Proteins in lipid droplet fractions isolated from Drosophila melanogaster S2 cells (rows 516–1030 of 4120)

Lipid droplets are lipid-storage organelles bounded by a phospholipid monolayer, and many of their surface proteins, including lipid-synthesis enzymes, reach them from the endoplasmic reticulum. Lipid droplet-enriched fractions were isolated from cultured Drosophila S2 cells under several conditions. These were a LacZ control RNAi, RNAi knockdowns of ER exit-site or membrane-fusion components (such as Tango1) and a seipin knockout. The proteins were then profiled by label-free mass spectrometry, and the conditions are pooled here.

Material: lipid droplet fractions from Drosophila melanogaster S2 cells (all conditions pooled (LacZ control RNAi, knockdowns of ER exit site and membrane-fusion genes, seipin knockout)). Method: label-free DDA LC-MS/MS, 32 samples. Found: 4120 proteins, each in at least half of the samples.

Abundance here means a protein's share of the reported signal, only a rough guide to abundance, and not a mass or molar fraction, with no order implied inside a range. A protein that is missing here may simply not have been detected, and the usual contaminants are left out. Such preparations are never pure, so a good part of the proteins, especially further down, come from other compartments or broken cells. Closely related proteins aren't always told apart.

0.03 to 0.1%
* Dmel\CG12945, FI11941p
* Mccc2, Probable methylcrotonoyl-CoA carboxylase beta chain, mitochondrial
* Mkk4, MAP kinase kinase 4, isoform A
* Sec24CD, Ghost, isoform A

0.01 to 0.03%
* 128up, Guanylate binding protein 128up
* Acbp7, LD25952p
* Acon, Aconitase, isoform B
* AIMP1, AaRS-interacting multifunctional protein 1
* AIMP3, AaRS-interacting multifunctional protein 3
* Ak2, Adenylate kinase 2
* Akt, RAC serine/threonine-protein kinase
* Alg14, UDP-N-acetylglucosamine transferase subunit ALG14
* alpha-Est10, Alpha-Esterase-10
* alpha-Man-Ia, Mannosyl-oligosaccharide alpha-1,2-mannosidase IA
* alphaSnap, Alpha-soluble NSF attachment protein
* Ankle2, Ankyrin repeat and LEM domain-containing protein 2 homolog
* anon-37B-2, Calcium load-activated calcium channel
* anon-WO0118547.80, FI21342p1
* AnxB10, Annexin B10
* AP-1gamma, AP-1gamma, isoform A
* Arc42, Short-chain specific acyl-CoA dehydrogenase, mitochondrial
* Arf1, ADP-ribosylation factor 1
* Arl6IP1, ADP-ribosylation factor-like protein 6-interacting protein 1
* Arp1, Actin-related protein 1
* Ars2, Serrate RNA effector molecule homolog
* asrij, OCIA domain-containing protein 1
* Atg2, Autophagy-specific gene 2, isoform A
* ATPsynF, Putative ATP synthase subunit f, mitochondrial
* Atx2, Ataxin-2 homolog
* aux, Auxillin, isoform A
* awd, Nucleoside diphosphate kinase
* bbc, Bb in a boxcar, isoform B
* BcDNA:RE12890, RE12890p
* ben, Ubiquitin-conjugating enzyme E2 N
* Bet3, Trafficking protein particle complex subunit
* bgcn, Protein benign gonial cell neoplasm
* blp, Mitochondrial import inner membrane translocase subunit Tim16
* bmm, Brummer, isoform A
* boca, LDLR chaperone boca
* bocks, LEM domain-containing protein Bocksbeutel
* brm, ATP-dependent helicase brm
* Brr2, U5 small nuclear ribonucleoprotein 200 kDa helicase
* Bruce, BIR-containing ubiquitin-conjugating enzyme
* Bsg, Basigin, isoform A
* Bub3, Mitotic checkpoint protein BUB3
* BubR1, Bub1-related kinase
* c11.1, C11.1, isoform A
* C3G, Guanine nucleotide-releasing factor 2
* c550, 9 kD basic protein
* Capr, Caprin homolog
* Cat, Catalase
* CCT5, T-complex protein 1 subunit epsilon
* CCT8, T-complex protein 1 subunit theta
* Cdc5, CG6905, isoform A
* Cdc50, Cell division cycle 50, isoform A
* Cdk1, Cyclin-dependent kinase 1
* Cdk5, Cyclin-dependent kinase 5 homolog
* Ced-12, Ced-12
* ced-6, PTB domain-containing adapter protein ced-6
* Cftr, CF transmembrane conductance regulator, isoform A
* CG1092, CG1092, isoform A
* CG11200, CG11200, isoform A
* CG11306, CG11306, isoform A
* CG11377, CG11377, isoform A
* CG11779-RB, Mitochondrial import inner membrane translocase subunit TIM44
* CG11790, CG11790, isoform A
* CG12360, CG12360, isoform A
* CG1307, Probable peptidyl-tRNA hydrolase 2
* CG13096, Ribosomal L1 domain-containing protein CG13096
* cg1316, RE70333p
* CG13185, CG13185, isoform C
* CG1332, CG43367, isoform C
* CG13903, CG32479, isoform A
* CG14103, CG14103, isoform A
* CG1416, CG1416, isoform A
* CG14715, Peptidyl-prolyl cis-trans isomerase
* CG1486, CG1486, isoform A
* CG1598, ATPase ASNA1 homolog
* CG16940-RC, CG16940, isoform A
* CG17034, CG42321, isoform I
* CG17528, Serine/threonine-protein kinase CG17528
* CG17593-RA, CG17593, isoform A
* CG17896, Probable methylmalonate-semialdehyde/malonate-semialdehyde dehydrogenase [acylating], mitochondrial
* CG18508, UPF0729 protein CG18508
* CG18815-RA, CG18815, isoform A
* CG2493, CG2493, isoform A
* CG2691, RRP12-like protein
* CG2747, CG2747, isoform A
* CG30291, CDK5RAP3 protein homolog
* CG30415, CG30415, isoform A
* CG3077, CG3077, isoform B
* CG32230, CG32230, isoform A
* CG32441, CG32441, isoform D
* CG34422, CG34422, isoform D
* CG3560, Cytochrome b-c1 complex subunit 7
* CG3566, CG3566, isoform B
* CG3634, Protein ST7 homolog
* CG3744-RC, CG3744, isoform A
* CG3792, Mannose-P-dolichol utilization defect 1 protein homolog
* CG3961-RD, CG3961, isoform D
* CG40045, CG40045, isoform D
* CG4287, CG4287, isoform A
* CG4410, Uncharacterized protein
* CG4598, CG4598, isoform A
* CG4658, CG4658, isoform A
* CG5080, CG5080, isoform A
* CG5196-RA, Palmitoyltransferase
* CG5384, Ubiquitin carboxyl-terminal hydrolase
* CG5484-RB, CG5484, isoform B
* CG5535, CG5535, isoform B
* CG5953, CG5953, isoform A
* CG5991, CG5991, isoform A
* CG6439, CG6439, isoform A
* CG6509, CG6509, isoform D
* CG6707, CG6707, isoform B
* CG6891, CG6891, isoform A
* CG7430, Dihydrolipoyl dehydrogenase
* CG7483, Eukaryotic initiation factor 4A-III
* CG7518, CG7518, isoform D
* CG7920, CG7920, isoform A
* CG7970, CG7970, isoform A
* CG8003, CG8003, isoform A
* CG8034, CG8034, isoform A
* CG8108, CG8108, isoform A
* CG8202, VPS35 endosomal protein sorting factor-like
* CG8298, CG8298, isoform B
* CG8552, CG8552, isoform A
* CG9175-RA, CG9175, isoform A
* CG9281, CG9281, isoform B
* CG9318, CG9318, isoform A
* CG9853, Golgi to ER traffic protein 4 homolog
* cher, Filamin-A
* cindr, CG31012, isoform C
* CkIalpha, Casein kinase I isoform alpha
* CkIIalpha, Casein kinase II subunit alpha
* CkIIbeta, Casein kinase II subunit beta
* Clc, Clathrin light chain
* ClC-b, Chloride channel protein
* clu, Protein clueless
* cni, Protein cornichon
* CNPYb, Canopy b
* Cog1, Conserved oligomeric Golgi complex subunit 1
* Cog2, Conserved oligomeric Golgi complex subunit 2
* Cog3, Conserved oligomeric Golgi complex subunit 3
* Cog4, Conserved oligomeric Golgi complex subunit 4
* Cog7, Conserved oligomeric Golgi complex subunit 7
* Cog8, Conserved oligomeric Golgi complex subunit 8
* CoIV, Cytochrome c oxidase subunit IV, isoform A
* colt, Congested-like trachea protein
* Coprox, Oxygen-dependent coproporphyrinogen-III oxidase
* cora, Protein 4.1 homolog
* CoVb, Cytochrome c oxidase subunit Vb
* COX5A, Cytochrome c oxidase subunit 5A, mitochondrial
* Cpsf100, Probable cleavage and polyadenylation specificity factor subunit 2
* Crag, DENN domain-containing protein Crag
* CSN4, COP9 signalosome complex subunit 4
* Csp, Cysteine string protein, isoform D
* ctp/Cdlc2, Dynein light chain 1, cytoplasmic
* cue, Protein cueball
* Cul1, Cullin homolog 1
* Cul2, Cullin-2, isoform A
* Cul4, Cullin-4, isoform A
* cv-d, Crossveinless d
* Cyfip, Cytoplasmic FMR1-interacting protein
* Cyp12c1, Probable cytochrome P450 12c1, mitochondrial
* Cyp12d1-p, Probable cytochrome P450 12d1 proximal, mitochondrial
* Cyp28d1, Probable cytochrome P450 28d1
* Cyp9f2, Probable cytochrome P450 9f2
* cype, Cyclope, isoform A
* Cyt-c-p, Cytochrome c-2
* Dad1, Dolichyl-diphosphooligosaccharide--protein glycosyltransferase subunit DAD1
* daw, Dawdle, isoform A
* Dci, Dodecenoyl-CoA delta-isomerase
* Dcr-2, Endoribonuclease Dcr-2
* DCTN1-p150, Dynactin subunit 1
* DCTN2-p50, Dynactin subunit 2
* Dek, Dek, isoform A
* Der-1, Derlin-1
* Desat1, Desat1, isoform A
* dgt5, Augmin complex subunit dgt5
* dgt6, Augmin complex subunit dgt6
* Dhrs4, Dehydrogenase/reductase 4
* Dlat, dihydrolipoyllysine-residue acetyltransferase
* Dlic, Dynein light intermediate chain, isoform A
* Dlst, Dihydrolipoyllysine-residue succinyltransferase component of 2-oxoglutarate dehydrogenase complex, mitochondrial
* dmCG15098, LP21121p
* Dmel\CG10011, Uncharacterized protein
* Dmel\CG12121, RE59932p
* Dmel\CG12848, IP05433p
* Dmel\CG12984, Uncharacterized protein, isoform A
* Dmel\CG13220, GEO09659p1
* Dmel\CG17660, GH17801p
* Dmel\CG1951, LD39455p
* Dmel\CG31937, IP05441p
* Dmel\CG4849, 116 kDa U5 small nuclear ribonucleoprotein component
* Dmel\CG4860, Short-chain specific acyl-CoA dehydrogenase, mitochondrial
* Dmel\CG5510, RE50040p
* Dmel\CG5913, Protein FAM98B
* Dmel\CG6766, Endoplasmic reticulum lectin 1
* Dmel\CG7272, Sugar transporter SWEET
* Dmel\CG7556, GH07340p
* Dmel\CG7739, RE36966p
* Dmel\CG7800, FI02011p
* Dmel\CG7878, RNA helicase
* Dmel\CG7900, Amidase domain-containing protein
* Dmel\CG8545, LD11307p
* Dmel\CG8768, GH17516p
* Dmel\CG8778, SD19268p
* Dmel\CG8993, GEO01508p1
* Dmel\CG9330, ATP-binding cassette sub-family F member 3
* Dmel\CG9953, Serine protease K12H4.7
* Dpck, Dephospho-CoA kinase
* Dpm3, Dolichol-phosphate mannosyltransferase subunit 3
* Dscam1, Down syndrome cell adhesion molecule, isoform R
* EB-SUN, FI16628p1
* eEF5, Eukaryotic translation initiation factor 5A
* egl, Egalitarian
* Egm, Complex I assembly factor Egm, mitochondrial
* eIF2beta, Eukaryotic translation initiation factor 2 subunit 2
* eIF3d1, Eukaryotic translation initiation factor 3 subunit D-1
* eIF3f1, Eukaryotic translation initiation factor 3 subunit F-1
* eIF3g1, Eukaryotic translation initiation factor 3 subunit G-1
* eIF3i, Eukaryotic translation initiation factor 3 subunit I
* eIF3j, Eukaryotic translation initiation factor 3 subunit J
* Elf, Ef1alpha-like factor, isoform A
* Elp1, Elongator complex protein 1
* EMC3, ER membrane protein complex subunit 3
* EMC7, ER membrane protein complex subunit 7
* EMC8-9, ER membrane protein complex subunit 8/9 homolog
* ena, Protein enabled
* EndoB, Endophilin B
* ens, Ensconsin, isoform K
* Epg5, Ectopic P granules protein 5 homolog
* eRF1, Eukaryotic peptide chain release factor subunit 1
* Etf-QO, Electron transfer flavoprotein-ubiquinone oxidoreductase
* Exo84, Exo84, isoform B
* Fib, rRNA 2'-O-methyltransferase fibrillarin
* flfl, Serine/threonine-protein phosphatase 4 regulatory subunit 3
* Flo1, Flotillin-1
* Flo2, Flotillin-2
* Galphai, G protein alpha i subunit
* gammaTub23C, Tubulin gamma-1 chain
* garz, Gartenzwerg, isoform B
* Gdh, Glutamate dehydrogenase, mitochondrial
* Gel, Gelsolin
* Ggamma1, Guanine nucleotide-binding protein subunit gamma-1
* GH07925p, Short/branched chain specific acyl-CoA dehydrogenase, mitochondrial
* Gint3, GDI interacting protein 3, isoform B
* Git, ARF GTPase-activating protein Git
* Glg1, Golgi complex-localized glycoprotein 1, isoform B
* GlnRS, Probable glutamine--tRNA ligase
* Glt, Glutactin
* glu, Structural maintenance of chromosomes protein
* Golgin245, Golgin-245
* Grip163, Grip163
* Grip91, Gamma-tubulin complex component 3
* gry, Gryzun
* GstT4, GH16740p
* Hacl, 2-hydroxyacyl-CoA lyase
* Hcf, Host cell factor
* Hem, Membrane-associated protein Hem
* His2A, Histone H2A
* HLH106, Helix loop helix protein 106, isoform A
* hob, Protein hobbit
* hook, Protein hook
* Hrb87F, Heterogeneous nuclear ribonucleoprotein 87F
* Hrd3, HMG-coA reductase degradation 3, isoform A
* hts, Protein hu-li tai shao
* HUWE1, HECT-type E3 ubiquitin transferase
* hyd, E3 ubiquitin-protein ligase hyd
* Idgf6, Imaginal disk growth factor 6
* ifc, Sphingolipid delta(4)-desaturase DES1
* IntS11, Integrator complex subunit 11
* iPLA2-VIA, Calcium-independent phospholipase A2 VIA, isoform A
* Irc, GH11385p
* Jheh2, Epoxide hydrolase
* kis, Kismet, isoform F
* Klp10A, Kinesin-like protein Klp10A
* kra, Protein krasavietz
* l(1)G0230, Lethal (1) G0230, isoform A
* l(2)tid, DnaJ homolog l(2)tid, mitochondrial
* l(3)76BDm, FI18195p1
* La, La protein homolog
* lace, serine C-palmitoyltransferase
* LanB1, Laminin subunit beta-1
* LanB2, Laminin subunit gamma-1
* Larp4B, La-related protein Larp4B
* lds, Transcription termination factor 2
* levy, Levy, isoform A
* lig, Protein lingerer
* Lnpk, Endoplasmic reticulum junction formation protein lunapark
* Lon, Lon protease homolog, mitochondrial
* lqfR, Liquid facets-Related, isoform D
* Lsd-1, Lipid storage droplets surface-binding protein 1
* mahj, Protein mahjong
* Marc, FI02892p
* mask, Ankyrin repeat and KH domain-containing protein mask
* mbf1, Multiprotein Bridging Factor 1
* Mdh2, Malate dehydrogenase, mitochondrial
* MED30, Mediator of RNA polymerase II transcription subunit 30
* Membrin, Probable Golgi SNAP receptor complex member 2
* MESK2, GH02495p
* MFS3, Major facilitator superfamily transporter 3
* Mi-2, Chromodomain-helicase-DNA-binding protein Mi-2 homolog
* Mitofilin, MICOS complex subunit Mic60
* Mms19, MMS19 nucleotide excision repair protein
* Mo25, Protein Mo25
* mor, Brahma associated protein 155 kDa
* Mrp4, Multidrug resistance protein 4
* msn, Misshapen, isoform A
* mt:CoII, Cytochrome c oxidase subunit 2
* Mtr4, RNA helicase
* mtSSB, Single-stranded DNA-binding protein, mitochondrial
* mv, Lysosomal-trafficking regulator
* Myo31DF, Unconventional myosin ID
* Myt1, Membrane-associated tyrosine- and threonine-specific cdc2-inhibitory kinase
* Naa40, N-alpha-acetyltransferase 40
* NAT1, NAT1, isoform C
* Nct, Nicastrin
* ND-75, NADH-ubiquinone oxidoreductase 75 kDa subunit, mitochondrial
* ND-ACP, Acyl carrier protein, mitochondrial
* ND-B17, GM23292p
* Nepl3, LD31822p
* nes, Lysophospholipid acyltransferase 5
* Nfs1, Cysteine desulfurase, mitochondrial
* Nipped-B, Nipped-B protein
* Nipsnap, Protein NipSnap
* nito, RNA-binding protein spenito
* nmd, GH08677p
* Nmd3, EG:152A3.1 protein
* Nmt, Glycylpeptide N-tetradecanoyltransferase
* Non3, Ribosome production factor 2 homolog
* Nop56, Nucleolar protein 56
* Not10, CCR4-NOT transcription complex subunit 10
* Not3, CCR4-NOT transcription complex subunit 3
* Nph, GEO09167p1
* nrv1, Sodium/potassium-transporting ATPase subunit beta-1
* NUCB1, Nucleobindin 1
* Nup107, Nuclear pore complex protein Nup107
* Nup133, Nuclear pore complex protein Nup133
* Nup205, Nuclear pore complex protein Nup205
* Nup214, Nuclear pore complex protein Nup214
* Nup50, Nuclear pore complex protein Nup50
* Nup93-1, Nuclear pore complex protein Nup93-1
* O-fut1, GDP-fucose protein O-fucosyltransferase 1
* Ostm1, GH26007p
* p115, General vesicular transport factor p115
* P32, CG6459 protein
* P5CDh1, Delta-1-Pyrroline-5-carboxylate dehydrogenase 1, isoform A
* papi, Tudor and KH domain-containing protein homolog
* par-1, Par-1, isoform P
* parvin, GH23568p
* Patronin, Patronin
* Pdcd4, Programmed cell death protein 4
* Pef, GH27120p
* peng, Protein penguin
* Pex3, Peroxisomal biogenesis factor 3
* Pgant7, N-acetylgalactosaminyltransferase 7
* PH4alphaEFB, Prolyl 4-hydroxylase alpha-related protein PH4[alpha]EFB
* PI31, Proteasome inhibitor PI31 subunit
* Pi4KIIalpha, Phosphatidylinositol 4-kinase type 2
* PIG-S, CG31120, isoform B
* PIG-T, Phosphatidylinositol glycan anchor biosynthesis class T
* pins, LD33695p
* pinta, Retinol-binding protein pinta
* Pngl, Peptide-N(4)-(N-acetyl-beta-glucosaminyl)asparagine amidase
* pnut, Protein peanut
* polo, Serine/threonine-protein kinase polo
* Polr2A, DNA-directed RNA polymerase II subunit RPB1
* pont, RuvB-like helicase 1
* Pp1-87B/Pp1-13C, Serine/threonine-protein phosphatase alpha-2 isoform
* pps, Protein partner of snf
* Ppt1, Palmitoyl-protein thioesterase 1
* Prp19, Pre-mRNA-processing factor 19
* Prx3, Thioredoxin-dependent peroxide reductase, mitochondrial
* Ptp61F, Tyrosine-protein phosphatase non-receptor type 61F
* Ptpa, Serine/threonine-protein phosphatase 2A activator
* PTPMT1, Phosphatidylglycerophosphatase and protein-tyrosine phosphatase 1
* puf, Ubiquitin carboxyl-terminal hydrolase puf
* qkr58E-2, Quaking related 58E-2
* r, Multifunctional protein r
* r-l, Uridine 5'-monophosphate synthase
* Rab14, Ras-related protein Rab-14
* Rab4, Rab-protein 4, isoform A
* rad50, DNA repair protein RAD50
* Rala, Ras-related protein Ral-a
* Ranbp21, LD26789p
* Rbf, Retinoblastoma family protein
* Rcc1, Regulator of chromosome condensation
* Rcd-1, CCR4-NOT transcription complex subunit 9
* Ref1, LD24793p
* REG, LD45860p
* rept, RuvB-like helicase 2
* RfC3, Replication factor C subunit 3
* Rfc37, Replication factor C subunit 2
* RfC38, Replication factor C 38kD subunit
* RfC4, Replication factor C subunit 2
* RFeSP, Cytochrome b-c1 complex subunit Rieske, mitochondrial
* rhea, Rhea, isoform H
* RhoGAP18B, RhoGAP18B, isoform C
* RhoGAP68F, Rho GTPase-activating protein 68F
* RhoGAPp190, Rho GTPase-activating protein 190
* RhoL, Ras-like GTP-binding protein RhoL
* robo3, LP22668p
* Roe1, GrpE protein homolog, mitochondrial
* row, RE01954p
* Rpb7, GH11867p
* RpL39, Large ribosomal subunit protein eL39
* Rpn1, 26S proteasome regulatory complex subunit p97
* Rpt2, 26S proteasome regulatory subunit 4
* Rpt4, Regulatory particle triple-A ATPase 4
* Rpt6, 26S proteasome regulatory subunit 8
* Saf-B, CG6995, isoform B
* scaf, Inactive serine protease scarface
* schlank, LD18904p
* scra, Anillin
* ScsbetaG, Succinate--CoA ligase [GDP-forming] subunit beta, mitochondrial
* SdhA, Succinate dehydrogenase [ubiquinone] flavoprotein subunit, mitochondrial
* SdhB, Succinate dehydrogenase [ubiquinone] iron-sulfur subunit, mitochondrial
* sea, CG6782, isoform A
* Sec10, Exocyst complex component 5
* Sec16, Sec16, isoform E
* Sec3, Exocyst complex component 1
* Sec6, Exocyst complex component 3
* Sec8, Exocyst complex component 4
* Sep15, Selenoprotein F
* SF2, LD40489p
* Sf3a1, Splicing factor 3A subunit 1
* Sf3b3, Splicing factor 3B subunit 3
* Sgt, LD24721p
* shrb, Charged multivesicular body protein 4
* Sil1, Nucleotide exchange factor Sil1
* Sin3A, Paired amphipathic helix protein Sin3a
* skap, SkpA associated protein, isoform A
* sle, Protein slender lobes
* slgA, Proline dehydrogenase 1, mitochondrial
* slik, Sterile20-like kinase, isoform F
* Slmap, CG17494, isoform A
* SmB, Small nuclear ribonucleoprotein-associated protein B
* SMC2, Structural maintenance of chromosomes protein
* SmD1, Probable small nuclear ribonucleoprotein Sm D1
* SmD2, Probable small nuclear ribonucleoprotein Sm D2
* smid, Smallminded, isoform A
* snama, Something that sticks like glue
* sno, Protein strawberry notch
* Snx1, FI18122p1
* Snx6, Sorting nexin
* Sod2, Superoxide dismutase [Mn], mitochondrial
* Spase22-23, Signal peptidase complex subunit 3
* Spn88Ea, Serine protease inhibitor 88Ea
* SPoCk, Secretory pathway calcium atpase, isoform A
* spoon, GM14014p
* Spt-I, Serine palmitoyltransferase 1
* Srp19, Signal recognition particle 19 kDa protein
* Ssrp, FACT complex subunit Ssrp1
* stck, LIM domain-containing protein
* sti, non-specific serine/threonine protein kinase
* Stoml2, IP15825p
* strat, Guanine nucleotide exchange factor MSS4 homolog
* Strica, DREAM
* su(f), Protein suppressor of forked
* Su(var)205, Heterochromatin protein 1
* sws, Neuropathy target esterase sws
* Sym, Symplekin
* Syx5, Syntaxin-5
* Syx7, LD23667p
* Tailor, Terminal uridylyltransferase Tailor
* Tango5, FI17817p1
* Tdrd3, Survival of motor neuron-related-splicing factor 30
* TfIIEbeta, Transcription factor IIEbeta, isoform B
* TM9SF3, Transmembrane 9 superfamily member
* Tmem208, Transmembrane protein 208
* Tnpo, Transportin-1
* Tom70, FI03495p
* Torsin, Torsin-like protein
* tou, Toutatis, isoform E
* tral, GH08269p
* Trap1, Heat shock protein 75 kDa, mitochondrial
* trio, Trio, isoform A
* Tsp42Ee, Tetraspanin
* tsr, Cofilin/actin-depolymerizing factor homolog
* tud, Protein tudor
* twr, Signal peptidase complex catalytic subunit SEC11
* UbcE2M, Nedd8-conjugating enzyme UbcE2M
* uex, Unextended, isoform E
* Ufd1, Ubiquitin fusion degradation protein 1 homolog
* Ufl1, E3 UFM1-protein ligase 1 homolog
* Ufsp2, Probable Ufm1-specific protease 2
* Ugt302C1, GM04645p
* unc-45, FI21225p1
* Upf1, Regulator of nonsense transcripts 1 homolog
* UQCR-Q, Cytochrome b-c1 complex subunit 8
* Use1, Vesicle transport protein USE1
* Vap-33B, CG33523, isoform A
* Veneno, Veneno
* Vha100-2, Vha100-2, isoform A
* Vha36-1, V-type proton ATPase subunit D 1
* vimar, GTPase-GDP dissociation stimulator vimar
* Vinc, Vinculin
* Vps20, Vacuolar protein sorting 20, isoform A
* Vps28, Vacuolar protein sorting-associated protein 28 homolog
* Vps37B, LD45836p
* Vps45, Vacuolar protein sorting-associated protein 45
* Vps52, Vacuolar protein sorting-associated protein 52 homolog
* wdb, Serine/threonine protein phosphatase 2A regulatory subunit
* wfs1, Wolframin
* woc, Without children, isoform A
* yata, N-terminal kinase-like protein
* yellow-f, L-dopachrome tautomerase yellow-f
* yki, Transcriptional coactivator yorkie
* YME1L, ATP-dependent zinc metalloprotease YME1L
* yps, LD37574p
* ZAP3, ZAP3, isoform C
* zetaCOP, Nonclathrin coat protein zeta-COP
* zip, Zipper, isoform C